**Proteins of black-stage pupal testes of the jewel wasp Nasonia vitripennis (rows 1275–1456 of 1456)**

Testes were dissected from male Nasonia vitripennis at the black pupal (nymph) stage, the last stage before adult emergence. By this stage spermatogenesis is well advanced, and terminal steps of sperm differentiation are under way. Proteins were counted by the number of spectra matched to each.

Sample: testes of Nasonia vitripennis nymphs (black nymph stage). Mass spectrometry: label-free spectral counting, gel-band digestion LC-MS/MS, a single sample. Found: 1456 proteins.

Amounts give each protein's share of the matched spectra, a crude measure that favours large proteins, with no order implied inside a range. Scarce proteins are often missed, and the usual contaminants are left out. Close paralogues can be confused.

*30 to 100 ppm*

| id | protein name |
| --- | --- |
| 100113497 | Uncharacterized protein |
| 100113530 | Uncharacterized protein |
| 100113628 | Protein transport protein Sec61 subunit beta |
| 100113908 | Translation initiation factor eIF2B subunit alpha |
| 100113953 | ATP synthase F(1) complex subunit delta, mitochondrial |
| 100113962 | Small ubiquitin-related modifier |
| 100113998 | Suppressor of G2 allele of SKP1 |
| 100114086 | NADP-dependent oxidoreductase domain-containing protein |
| 100114265 | Krueppel homolog 2 |
| 100114585 | Large ribosomal subunit protein uL4 C-terminal domain-containing protein |
| 100114749 | Protein RER1 |
| 100114763 | Inositol-1-monophosphatase |
| 100114796 | MHD domain-containing protein |
| 100115052 | Protein SEC13 homolog |
| 100115144 | Large ribosomal subunit protein eL21 |
| 100115287 | NADH dehydrogenase [ubiquinone] 1 alpha subcomplex subunit 10, mitochondrial |
| 100115407 | Translocon-associated protein subunit delta |
| 100115408 | Ribosomal protein L15 |
| 100115451 | 26S proteasome non-ATPase regulatory subunit 8 |
| 100115497 | RRM domain-containing protein |
| 100115988 | RRM domain-containing protein |
| 100116286 | WH1 domain-containing protein |
| 100116483 | CLIC N-terminal domain-containing protein |
| 100116792 | Uncharacterized protein |
| 100116897 | Serine/threonine-protein phosphatase |
| 100116990 | Peptidase S1 domain-containing protein |
| 100117099 | Farnesol dehydrogenase-like |
| 100117252 | J domain-containing protein |
| 100117449 | Coiled-coil domain-containing protein 39 |
| 100117457 | Tetraspanin |
| 100117499 | Sorting nexin |
| 100117726 | Cytochrome P450 |
| 100118242 | Uncharacterized protein |
| 100118546 | Ubiquitin conjugation factor E4 B |
| 100118765 | Polypeptide N-acetylgalactosaminyltransferase |
| 100118901 | chymotrypsin |
| 100119053 | Probable Ufm1-specific protease 2 |
| 100119114 | Carboxypeptidase |
| 100119325 | Probable cytosolic iron-sulfur protein assembly protein Ciao1 |
| 100119337 | Protein FAM114A2 |
| 100119614 | Palmitoyl-protein thioesterase 1 |
| 100119686 | Large ribosomal subunit protein uL23 N-terminal domain-containing protein |
| 100119859 | Reticulocalbin-3 |
| 100120095 | OCIA domain-containing protein |
| 100120272 | LSM12 anticodon-binding domain-containing protein |
| 100120669 | Uncharacterized protein |
| 100121061 | 3-oxoacyl-[acyl-carrier-protein] synthase |
| 100121092 | Sugar phosphate phosphatase |
| 100121211 | Coronin |
| 100121347 | Nicalin |
| 100121356 | Ig-like domain-containing protein |
| 100121364 | Ubiquitin carboxyl-terminal hydrolase MINDY |
| 100121495 | AIMP2 thioredoxin-like domain-containing protein |
| 100121590 | DNA sliding clamp PCNA |
| 100121722 | Large ribosomal subunit protein uL29 |
| 100121934 | CHK kinase-like domain-containing protein |
| 100122091 | Protein CDV3 homolog |
| 100122668 | Serine/threonine-protein phosphatase 2A activator |
| 100122875 | Uncharacterized protein |
| 100123029 | NudC domain-containing protein 1 |
| 100123099 | Farnesoic acid O-methyl transferase domain-containing protein |
| 100123383 | Band 7 domain-containing protein |
| 100123465 | Pyridoxal kinase |
| 100123555 | E3 UFM1-protein ligase 1 homolog |
| 100123792 | Bee-milk protein |
| 100124058 | Serine/threonine-protein phosphatase 2A 55 kDa regulatory subunit B |
| 100124107 | sphinganine-1-phosphate aldolase |
| 100679446 | Uncharacterized protein |
| 103315740 | 15-hydroxyprostaglandin dehydrogenase |
| 103316704 | Endonuclease/exonuclease/phosphatase domain-containing protein |
| 103316873 | CHK kinase-like domain-containing protein |
| 107981499 | GOLD domain-containing protein |
| A0A7M6UCG8 | S-phase kinase-associated protein 1 |
| A0A7M6UDC8 | CHK kinase-like domain-containing protein |
| A0A7M6UEZ0 | FGFR1 oncogene partner (FOP) N-terminal dimerisation domain-containing protein |
| A0A7M6UF35 | Chitin-binding type-2 domain-containing protein |
| A0A7M6UP28 | NADH dehydrogenase [ubiquinone] 1 alpha subcomplex subunit 7 |
| A0A7M6UR60 | Uncharacterized protein |
| A0A7M6UVB2 | Cysteine and histidine-rich domain-containing protein |
| A0A7M6W5J7 | Glyoxylate reductase/hydroxypyruvate reductase |
| A0A7M7G248 | Heat shock protein 70 |
| A0A7M7G3T0 | Tubulin glycylase 3A |
| A0A7M7G3X8 | Uncharacterized protein |
| A0A7M7G434 | RRM domain-containing protein |
| A0A7M7G524 | DE-cadherin |
| A0A7M7G5G2 | Heat shock protein 70 |
| A0A7M7G5M3 | Tubulin polymerization-promoting protein homolog |
| A0A7M7G644 | Rhodanese domain-containing protein |
| A0A7M7G6K0 | Lysophospholipid acyltransferase 5 |
| A0A7M7G6K5 | GRAM domain-containing protein |
| A0A7M7G6P3 | Uncharacterized protein |
| A0A7M7G6X8 | 15-hydroxyprostaglandin dehydrogenase |
| A0A7M7G8C3 | PPM-type phosphatase domain-containing protein |
| A0A7M7G8R4 | Transketolase-like pyrimidine-binding domain-containing protein |
| A0A7M7G9M1 | Aminopeptidase |
| A0A7M7GBD5 | RNA-binding protein cabeza |
| A0A7M7GDG1 | Glycosyl transferase CAP10 domain-containing protein |
| A0A7M7GES8 | Sodium/calcium exchanger membrane region domain-containing protein |
| A0A7M7GGG4 | Uncharacterized protein |
| A0A7M7GIR2 | C2H2-type domain-containing protein |
| A0A7M7GM27 | Uncharacterized protein |
| A0A7M7H0S8 | Enkurin domain-containing protein |
| A0A7M7H2G7 | 5'-nucleotidase domain-containing protein 1 |
| A0A7M7H3S0 | WD repeat-containing protein 52 |
| A0A7M7H408 | Uncharacterized protein |
| A0A7M7H4F7 | Uncharacterized protein |
| A0A7M7H4X5 | Solute carrier family 12 member 6 |
| A0A7M7H8T3 | Coatomer subunit alpha |
| A0A7M7H8Y0 | Anaphase-promoting complex subunit 4-like WD40 domain-containing protein |
| A0A7M7HAN1 | Uncharacterized protein |
| A0A7M7HAP4 | Large proline-rich protein BAG6 |
| A0A7M7HDD9 | Bifunctional coenzyme A synthase |
| A0A7M7HFB4 | Myosin light chain alkali |
| A0A7M7HHN4 | AAA+ ATPase domain-containing protein |
| A0A7M7IM61 | AP-1 complex subunit gamma |
| A0A7M7IMC3 | Winged helix-turn-helix domain-containing protein |
| A0A7M7INL5 | procollagen-lysine 5-dioxygenase |
| A0A7M7IP25 | Uncharacterized protein |
| A0A7M7IQ35 | Cytidine deaminase |
| A0A7M7IR71 | Farnesoic acid O-methyl transferase domain-containing protein |
| A0A7M7ISP5 | K Homology domain-containing protein |
| A0A7M7ITD1 | Sepiapterin reductase |
| A0A7M7IU12 | CHK kinase-like domain-containing protein |
| A0A7M7IUK7 | RalBP1-associated Eps domain-containing protein 1 |
| A0A7M7IW52 | Ornithine aminotransferase |
| A0A7M7IXR1 | Kinectin |
| A0A7M7IZ01 | Elongin-C |
| A0A7M7J286 | Tektin |
| A0A7M7J655 | Jitterbug |
| A0A7M7J8K6 | Deacetylase sirtuin-type domain-containing protein |
| A0A7M7LJ67 | Choline transporter-like protein |
| A0A7M7LJU2 | Uncharacterized protein |
| A0A7M7LR21 | 4-hydroxyphenylpyruvate dioxygenase |
| A0A7M7LRY4 | Tetratricopeptide repeat protein 25 |
| A0A7M7M2M7 | Tumor susceptibility gene 101 protein |
| A0A7M7PX38 | Alpha-carbonic anhydrase domain-containing protein |
| A0A7M7PY66 | Malectin domain-containing protein |
| A0A7M7PYG7 | Protein sly1 homolog |
| A0A7M7Q0N5 | Uncharacterized protein |
| A0A7M7Q1M2 | Protein alan shepard |
| A0A7M7Q1Y1 | SMB domain-containing protein |
| A0A7M7Q2R6 | H15 domain-containing protein |
| A0A7M7Q3D3 | protein-tyrosine-phosphatase |
| A0A7M7Q502 | 3-dehydrosphinganine reductase |
| A0A7M7Q5C0 | Epidermal growth factor receptor substrate 15-like 1 |
| A0A7M7Q648 | Protein detached |
| A0A7M7Q6D6 | Mitochondrial cytochrome c oxidase subunit VIc/VIIs domain-containing protein |
| A0A7M7Q6G7 | RNA helicase |
| A0A7M7Q6L3 | acid phosphatase |
| A0A7M7Q8G6 | Uncharacterized protein |
| A0A7M7Q8H9 | Fibronectin type-III domain-containing protein |
| A0A7M7Q8L4 | N-acetylglucosamine-6-phosphate deacetylase |
| A0A7M7Q8N1 | Carboxylic ester hydrolase |
| A0A7M7Q9J5 | Cullin-5 |
| A0A7M7QA29 | HTH La-type RNA-binding domain-containing protein |
| A0A7M7QB35 | ENTH domain-containing protein |
| A0A7M7QDH4 | non-specific serine/threonine protein kinase |
| A0A7M7QEU3 | Papilin |
| A0A7M7QFL9 | Uncharacterized protein |
| A0A7M7QGR4 | Kinesin light chain |
| A0A7M7QJ77 | Uncharacterized protein |
| A0A7M7QJJ6 | K Homology domain-containing protein |
| A0A7M7QLT1 | Glycogen debranching enzyme |
| A0A7M7QN92 | N-terminal amino-acid N(alpha)-acetyltransferase NatA |
| A0A7M7QTY2 | FYVE-type domain-containing protein |
| A0A7M7QW30 | SKA complex subunit 1 |
| A0A7M7QX31 | Stathmin |
| A0A7M7QX75 | Chromatin complexes subunit BAP18 |
| A0A7M7QXT5 | Uncharacterized protein |
| A0A7M7QZU1 | protein-tyrosine-phosphatase |
| A0A7M7R0W4 | Tudor domain-containing protein 7 |
| A0A7M7R125 | S-phase kinase-associated protein 1 |
| A0A7M7R1M8 | Catenin alpha |
| A0A7M7R3H1 | DNA polymerase |
| A0A7M7T730 | mitogen-activated protein kinase |
| A0A7M7T7Q7 | Helicase SKI2W |
| A0A7M7TA47 | lysozyme |
| A0A7M7TAX0 | Farnesyl pyrophosphate synthase |
| A0A7M7TB82 | Cytochrome c oxidase subunit 7C, mitochondrial |
| A0A7M7TBW2 | Ras-related protein Rab-14 |
| A0A7M7TCQ5 | 5'-nucleotidase |
| LOC100114299 | Mitochondrial hydrogen-transporting ATP synthase coupling factor F |